# Eif4ebp2 – eukaryotic translation initiation factor 4E binding protein 2 in Rattus norvegicus

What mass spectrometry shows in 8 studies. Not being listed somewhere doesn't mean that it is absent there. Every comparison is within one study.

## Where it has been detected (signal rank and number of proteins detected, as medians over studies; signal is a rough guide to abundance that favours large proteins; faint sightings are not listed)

  bronchoalveolar lavage fluid — no. 730 of 1100 (1 study)
  thymus — no. 1700 of 3800 (1 study)
  INS-1 cells — no. 2200 of 4600 (1 study)
  kidney tubules — no. 2600 of 5900 (1 study)
  right ventricle — no. 3600 of 5300 (1 study)
  neurointermediate lobe of pituitary — no. 4100 of 7000 (1 study)
  glomerulus — no. 3900 of 6200 (1 study)
  right atrium — no. 3800 of 5700 (1 study)
  left ventricle — no. 3700 of 5400 (1 study)
  left atrium — no. 3800 of 5600 (1 study)
  hippocampus — no. 4600 of 7300 (2 studies, 2500 to 6800)